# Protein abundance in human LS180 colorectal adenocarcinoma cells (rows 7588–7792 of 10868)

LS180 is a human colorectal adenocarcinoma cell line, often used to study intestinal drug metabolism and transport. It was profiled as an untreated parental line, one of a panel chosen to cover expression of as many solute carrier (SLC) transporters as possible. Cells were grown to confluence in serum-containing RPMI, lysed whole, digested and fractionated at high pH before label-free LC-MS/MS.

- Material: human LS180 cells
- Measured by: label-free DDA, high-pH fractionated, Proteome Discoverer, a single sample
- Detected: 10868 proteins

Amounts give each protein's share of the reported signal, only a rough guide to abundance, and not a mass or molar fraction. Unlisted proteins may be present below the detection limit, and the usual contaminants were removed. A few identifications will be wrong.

Rank,Gene name,Accession,Name,Abundance (ppm)
7588,UPF3A,Q9H1J1,Regulator of nonsense transcripts 3A,3.3
7589,AGA,P20933,N(4)-(beta-N-acetylglucosaminyl)-L-asparaginase,3.3
7590,MAPKAPK5,Q8IW41,MAP kinase-activated protein kinase 5,3.3
7591,CDK17,Q00537,Cyclin-dependent kinase 17,3.3
7592,CLIC3,O95833,Chloride intracellular channel protein 3,3.3
7593,MPV17,P39210,Mitochondrial inner membrane protein Mpv17,3.3
7594,PMM1,Q92871,Phosphomannomutase 1,3.3
7595,RUBCN,Q92622,Run domain Beclin-1-interacting and cysteine-rich domain-containing protein,3.2
7596,ING2,Q9H160,Inhibitor of growth protein 2,3.2
7597,SNCA,P37840,Alpha-synuclein,3.2
7598,IFT88,Q13099,Intraflagellar transport protein 88 homolog,3.2
7599,CYSRT1,A8MQ03,Cysteine-rich tail protein 1,3.2
7600,ATXN7,O15265,Ataxin-7,3.2
7601,VLDLR,P98155,Very low-density lipoprotein receptor,3.2
7602,SLC12A8,A0AV02,Solute carrier family 12 member 8,3.2
7603,ALKBH7,Q9BT30,"Alpha-ketoglutarate-dependent dioxygenase alkB homolog 7, mitochondrial",3.2
7604,SLC20A1,Q8WUM9,Sodium-dependent phosphate transporter 1,3.2
7605,ELF3,P78545,ETS-related transcription factor Elf-3,3.2
7606,ZNF136,P52737,Zinc finger protein 136,3.2
7607,ATG4C,Q96DT6,Cysteine protease ATG4C,3.2
7608,RNASE4,P34096,Ribonuclease 4,3.2
7609,R3HCC1,Q9Y3T6,R3H and coiled-coil domain-containing protein 1,3.2
7610,ICE2,Q659A1,Little elongation complex subunit 2,3.2
7611,TRPM7,Q96QT4,Transient receptor potential cation channel subfamily M member 7,3.2
7612,ASAP3,Q8TDY4,"Arf-GAP with SH3 domain, ANK repeat and PH domain-containing protein 3",3.2
7613,ABCD4,O14678,Lysosomal cobalamin transporter ABCD4,3.2
7614,ZNF420,Q8TAQ5,Zinc finger protein 420,3.2
7615,MXI1,P50539,Max-interacting protein 1,3.2
7616,PCDHGA10,Q9Y5H3,Protocadherin gamma-A10,3.2
7617,FYN,P06241,Tyrosine-protein kinase Fyn,3.2
7618,PLEKHG2,Q9H7P9,Pleckstrin homology domain-containing family G member 2,3.2
7619,ALS2CL,Q60I27,ALS2 C-terminal-like protein,3.2
7620,LY75,O60449,Lymphocyte antigen 75,3.2
7621,FAM118A,Q9NWS6,Protein FAM118A,3.2
7622,RIC1,Q4ADV7,Guanine nucleotide exchange factor subunit RIC1,3.2
7623,EVI5L,Q96CN4,EVI5-like protein,3.2
7624,PXYLP1,Q8TE99,2-phosphoxylose phosphatase 1,3.2
7625,OPA3,Q9H6K4,Optic atrophy 3 protein,3.2
7626,ARHGEF37,A1IGU5,Rho guanine nucleotide exchange factor 37,3.2
7627,CUL9,Q8IWT3,Cullin-9,3.2
7628,NRK,Q7Z2Y5,Nik-related protein kinase,3.1
7629,HMGA2,P52926,High mobility group protein HMGI-C,3.1
7630,KIF3C,O14782,Kinesin-like protein KIF3C,3.1
7631,PLXND1,Q9Y4D7,Plexin-D1,3.1
7632,ODF2,Q5BJF6,Outer dense fiber protein 2,3.1
7633,COQ10B,Q9H8M1,"Coenzyme Q-binding protein COQ10 homolog B, mitochondrial",3.1
7634,SNRK,Q9NRH2,SNF-related serine/threonine-protein kinase,3.1
7635,TRIM36,Q9NQ86,E3 ubiquitin-protein ligase TRIM36,3.1
7636,MAML2,Q8IZL2,Mastermind-like protein 2,3.1
7637,PLCE1,Q9P212,"1-phosphatidylinositol 4,5-bisphosphate phosphodiesterase epsilon-1",3.1
7638,SP110,Q9HB58,Sp110 nuclear body protein,3.1
7639,LRIG2,O94898,Leucine-rich repeats and immunoglobulin-like domains protein 2,3.1
7640,STEAP1,Q9UHE8,STEAP1 protein,3.1
7641,PRR5L,Q6MZQ0,Proline-rich protein 5-like,3.1
7642,NDUFV3,P56181,"NADH dehydrogenase [ubiquinone] flavoprotein 3, mitochondrial",3.1
7643,ZNF362,Q5T0B9,Zinc finger protein 362,3.1
7644,IRAG2,Q12912,"Inositol 1,4,5-triphosphate receptor associated 2",3.1
7645,PXMP2,Q9NR77,Peroxisomal membrane protein 2,3.1
7646,RIPK4,P57078,Receptor-interacting serine/threonine-protein kinase 4,3.1
7647,ADAT3,Q96EY9,Probable inactive tRNA-specific adenosine deaminase-like protein 3,3.1
7648,UVSSA,Q2YD98,UV-stimulated scaffold protein A,3.1
7649,PARD6G,Q9BYG4,Partitioning defective 6 homolog gamma,3.1
7650,SLC46A1,Q96NT5,Proton-coupled folate transporter,3.1
7651,PCSK9,Q8NBP7,Proprotein convertase subtilisin/kexin type 9,3.1
7652,NYNRIN,Q9P2P1,Protein NYNRIN,3.1
7653,ARHGAP19,Q14CB8,Rho GTPase-activating protein 19,3.1
7654,FBXO5,Q9UKT4,F-box only protein 5,3.1
7655,DPH6,Q7L8W6,Diphthine--ammonia ligase,3.1
7656,ANAPC11,Q9NYG5,Anaphase-promoting complex subunit 11,3.1
7657,UBL3,O95164,Ubiquitin-like protein 3,3.1
7658,NEXN,Q0ZGT2,Nexilin,3.1
7659,CSF2RA,P15509,Granulocyte-macrophage colony-stimulating factor receptor subunit alpha,3.1
7660,FAM3A,P98173,Protein FAM3A,3.1
7661,GRAMD2B,Q96HH9,GRAM domain-containing protein 2B,3.1
7662,PWWP2B,Q6NUJ5,PWWP domain-containing protein 2B,3.1
7663,SIAH1,Q8IUQ4,E3 ubiquitin-protein ligase SIAH1,3.1
7664,UBXN10,Q96LJ8,UBX domain-containing protein 10,3.1
7665,ZNF652,Q9Y2D9,Zinc finger protein 652,3.1
7666,CDKN1B,P46527,Cyclin-dependent kinase inhibitor 1B,3.1
7667,TAF8,Q7Z7C8,Transcription initiation factor TFIID subunit 8,3.1
7668,SDC1,P18827,Syndecan-1,3.1
7669,DIXDC1,Q155Q3,Dixin,3.1
7670,MFSD5,Q6N075,Molybdate-anion transporter,3.1
7671,PTPRS,Q13332,Receptor-type tyrosine-protein phosphatase S,3.1
7672,PPP2R5B,Q15173,Serine/threonine-protein phosphatase 2A 56 kDa regulatory subunit beta isoform,3.1
7673,PBLD,P30039,Phenazine biosynthesis-like domain-containing protein,3
7674,RTN1,Q16799,Reticulon-1,3
7675,STARD3NL,O95772,STARD3 N-terminal-like protein,3
7676,CDK19,Q9BWU1,Cyclin-dependent kinase 19,3
7677,SUSD2,Q9UGT4,Sushi domain-containing protein 2,3
7678,TFF2,Q03403,Trefoil factor 2,3
7679,TMSB10,P63313,Thymosin beta-10,3
7680,OGG1,O15527,N-glycosylase/DNA lyase,3
7681,ADCK5,Q3MIX3,Uncharacterized aarF domain-containing protein kinase 5,3
7682,DGKD,Q16760,Diacylglycerol kinase delta,3
7683,ARHGEF39,Q8N4T4,Rho guanine nucleotide exchange factor 39,3
7684,BACE2,Q9Y5Z0,Beta-secretase 2,3
7685,SEPTIN3,Q9UH03,Neuronal-specific septin-3,3
7686,WDR73,Q6P4I2,Integrator complex assembly factor WDR73,3
7687,RAB29,O14966,Ras-related protein Rab-7L1,3
7688,TMEM256,Q8N2U0,Transmembrane protein 256,3
7689,RFXAP,O00287,Regulatory factor X-associated protein,3
7690,ZER1,Q7Z7L7,Protein zer-1 homolog,3
7691,ZNF205,O95201,Transcriptional repressor RHIT,3
7692,PACSIN1,Q9BY11,Protein kinase C and casein kinase substrate in neurons protein 1,3
7693,LENG1,Q96BZ8,Leukocyte receptor cluster member 1,3
7694,ETV3,P41162,ETS translocation variant 3,3
7695,DTWD1,Q8N5C7,tRNA-uridine aminocarboxypropyltransferase 1,3
7696,PNMA1,Q8ND90,Paraneoplastic antigen Ma1,3
7697,SARM1,Q6SZW1,NAD(+) hydrolase SARM1,3
7698,SGMS1,Q86VZ5,Phosphatidylcholine:ceramide cholinephosphotransferase 1,3
7699,NOTCH3,Q9UM47,Neurogenic locus notch homolog protein 3,3
7700,SEZ6L2,Q6UXD5,Seizure 6-like protein 2,3
7701,PARP16,Q8N5Y8,Protein mono-ADP-ribosyltransferase PARP16,3
7702,ABHD18,Q0P651,Protein ABHD18,3
7703,RGP1,Q92546,RAB6A-GEF complex partner protein 2,3
7704,AMPD3,Q01432,AMP deaminase 3,3
7705,BICRA,Q9NZM4,BRD4-interacting chromatin-remodeling complex-associated protein,3
7706,RWDD2B,P57060,RWD domain-containing protein 2B,3
7707,RCBTB2,O95199,RCC1 and BTB domain-containing protein 2,3
7708,UBOX5,O94941,RING finger protein 37,3
7709,MYL6B,P14649,Myosin light chain 6B,3
7710,PRR14,Q9BWN1,Proline-rich protein 14,3
7711,HDAC5,Q9UQL6,Histone deacetylase 5,3
7712,PLAUR,Q03405,Urokinase plasminogen activator surface receptor,3
7713,LRP10,Q7Z4F1,Low-density lipoprotein receptor-related protein 10,3
7714,SERAC1,Q96JX3,Protein SERAC1,3
7715,CPNE2,Q96FN4,Copine-2,3
7716,MPP2,Q14168,MAGUK p55 subfamily member 2,3
7717,LYSMD2,Q8IV50,LysM and putative peptidoglycan-binding domain-containing protein 2,3
7718,PRPF40B,Q6NWY9,Pre-mRNA-processing factor 40 homolog B,2.9
7719,LRCH2,Q5VUJ6,Leucine-rich repeat and calponin homology domain-containing protein 2,2.9
7720,APBA3,O96018,Amyloid-beta A4 precursor protein-binding family A member 3,2.9
7721,HKDC1,Q2TB90,Hexokinase HKDC1,2.9
7722,TECPR1,Q7Z6L1,Tectonin beta-propeller repeat-containing protein 1,2.9
7723,PAAT,Q9H8K7,ATPase PAAT,2.9
7724,RPGR,Q92834,X-linked retinitis pigmentosa GTPase regulator,2.9
7725,SLC25A23,Q9BV35,Mitochondrial adenyl nucleotide antiporter SLC25A23,2.9
7726,PRKD1,Q15139,Serine/threonine-protein kinase D1,2.9
7727,IVL,P07476,Involucrin,2.9
7728,BRSK2,Q8IWQ3,Serine/threonine-protein kinase BRSK2,2.9
7729,LAMA3,Q16787,Laminin subunit alpha-3,2.9
7730,LRP4,O75096,Low-density lipoprotein receptor-related protein 4,2.9
7731,CLSTN1,O94985,Calsyntenin-1,2.9
7732,USP22,Q9UPT9,Ubiquitin carboxyl-terminal hydrolase 22,2.9
7733,SNX19,Q92543,Sorting nexin-19,2.9
7734,MAN2C1,Q9NTJ4,Alpha-mannosidase 2C1,2.9
7735,CENPP,Q6IPU0,Centromere protein P,2.9
7736,RAB38,P57729,Ras-related protein Rab-38,2.9
7737,SPATA2L,Q8IUW3,Spermatogenesis-associated protein 2-like protein,2.9
7738,TGDS,O95455,"dTDP-D-glucose 4,6-dehydratase",2.9
7739,CTC1,Q2NKJ3,CST complex subunit CTC1,2.9
7740,CD99L2,Q8TCZ2,CD99 antigen-like protein 2,2.9
7741,MIGA2,Q7L4E1,Mitoguardin 2,2.9
7742,ZNF317,Q96PQ6,Zinc finger protein 317,2.9
7743,CARD10,Q9BWT7,Caspase recruitment domain-containing protein 10,2.9
7744,TEC,P42680,Tyrosine-protein kinase Tec,2.9
7745,TRIM29,Q14134,Tripartite motif-containing protein 29,2.9
7746,RNF121,Q9H920,E3 ubiquitin ligase RNF121,2.9
7747,ZNF865,P0CJ78,Zinc finger protein 865,2.9
7748,USP40,Q9NVE5,Ubiquitin carboxyl-terminal hydrolase 40,2.9
7749,MUS81,Q96NY9,Structure-specific endonuclease subunit MUS81,2.9
7750,PEX7,O00628,Peroxisomal targeting signal 2 receptor,2.9
7751,SNX21,Q969T3,Sorting nexin-21,2.9
7752,ABTB2,Q8N961,Ankyrin repeat and BTB/POZ domain-containing protein 2,2.9
7753,RAB11FIP2,Q7L804,Rab11 family-interacting protein 2,2.9
7754,MAF1,Q9H063,Repressor of RNA polymerase III transcription MAF1 homolog,2.9
7755,FRMD4A,Q9P2Q2,FERM domain-containing protein 4A,2.9
7756,ENC1,O14682,Ectoderm-neural cortex protein 1,2.9
7757,MAPK12,P53778,Mitogen-activated protein kinase 12,2.9
7758,FBXW4,P57775,F-box/WD repeat-containing protein 4,2.9
7759,NRIP1,P48552,Nuclear receptor-interacting protein 1,2.9
7760,WDR25,Q64LD2,WD repeat-containing protein 25,2.9
7761,EPHA3,P29320,Ephrin type-A receptor 3,2.9
7762,BMAL1,O00327,Basic helix-loop-helix ARNT-like protein 1,2.9
7763,ST3GAL5,Q9UNP4,"Lactosylceramide alpha-2,3-sialyltransferase",2.9
7764,NFATC2,Q13469,"Nuclear factor of activated T-cells, cytoplasmic 2",2.9
7765,ORMDL1,Q9P0S3,ORM1-like protein 1,2.9
7766,RAB15,P59190,Ras-related protein Rab-15,2.9
7767,ZXDB,P98169,Zinc finger X-linked protein ZXDB,2.9
7768,NUDT7,P0C024,Peroxisomal coenzyme A diphosphatase NUDT7,2.9
7769,HYCC2,Q8IXS8,Hyccin 2,2.9
7770,PAM,P19021,Peptidyl-glycine alpha-amidating monooxygenase,2.9
7771,MOCS1,Q9NZB8,Molybdenum cofactor biosynthesis protein 1,2.9
7772,BICRAL,Q6AI39,BRD4-interacting chromatin-remodeling complex-associated protein-like,2.9
7773,ATRAID,Q6UW56,All-trans retinoic acid-induced differentiation factor,2.9
7774,BMPR2,Q13873,Bone morphogenetic protein receptor type-2,2.9
7775,GABPB2,Q8TAK5,GA-binding protein subunit beta-2,2.9
7776,FAM133B,Q5BKY9,Protein FAM133B,2.9
7777,ARL15,Q9NXU5,ADP-ribosylation factor-like protein 15,2.9
7778,CTSL,P07711,Procathepsin L,2.8
7779,MRS2,Q9HD23,"Magnesium transporter MRS2 homolog, mitochondrial",2.8
7780,BDH2,Q9BUT1,Dehydrogenase/reductase SDR family member 6,2.8
7781,FKRP,Q9H9S5,Ribitol 5-phosphate transferase FKRP,2.8
7782,LARGE2,Q8N3Y3,Xylosyl- and glucuronyltransferase LARGE2,2.8
7783,TTC9,Q92623,Tetratricopeptide repeat protein 9A,2.8
7784,SLC41A3,Q96GZ6,Solute carrier family 41 member 3,2.8
7785,DEPDC1,Q5TB30,DEP domain-containing protein 1A,2.8
7786,MCM9,Q9NXL9,DNA helicase MCM9,2.8
7787,CHKB,Q9Y259,Choline/ethanolamine kinase,2.8
7788,FAM204A,Q9H8W3,Protein FAM204A,2.8
7789,DMRTA2,Q96SC8,Doublesex- and mab-3-related transcription factor A2,2.8
7790,SIVA1,O15304,Apoptosis regulatory protein Siva,2.8
7791,GGT7,Q9UJ14,Glutathione hydrolase 7,2.8
7792,CEP20,Q96NB1,Centrosomal protein 20,2.8